## erbb2 interacting protein (ERBIN) in Equus caballus [ENSECAP00000004178]

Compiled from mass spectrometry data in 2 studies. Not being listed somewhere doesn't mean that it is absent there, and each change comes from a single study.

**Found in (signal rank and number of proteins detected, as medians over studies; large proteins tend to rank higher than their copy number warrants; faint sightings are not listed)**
superficial digital flexor tendon; rank 2200 of 4600 (1 study)
common digital extensor tendon; rank 2200 of 3800 (1 study)
deep digital flexor tendon; rank 2500 of 3900 (1 study)
left atrium; rank 2900 of 4500 (1 study)
right atrium; rank 3000 of 4800 (1 study)
left ventricle; rank 3000 of 4500 (1 study)
right ventricle; rank 3000 of 4600 (1 study)